== Calml3 Calmodulin-like protein 3, Mus musculus ==

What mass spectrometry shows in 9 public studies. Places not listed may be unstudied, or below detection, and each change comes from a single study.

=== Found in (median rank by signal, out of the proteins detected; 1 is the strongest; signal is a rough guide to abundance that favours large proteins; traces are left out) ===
- saliva; rank 64 of 2700 (1 study)
- cornea (Mus musculus with Homo sapiens); rank 88 of 830 (1 study)
- cornea; rank 92 of 880 (1 study)
- tear fluid; rank 110 of 1100 (1 study)
- forepaw; rank 720 of 3500 (1 study)
- skin; rank 690 of 2600 (4 studies, 360 to 2300)
- back skin; rank 1500 of 3600 (1 study)

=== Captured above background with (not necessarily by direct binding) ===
- Advillin-Cre TurboID vs Cre-negative control, both given biotin water — streptavidin pull-downs from plantar paw skin of adult mice fed biotin water — 2.2-fold (n=9)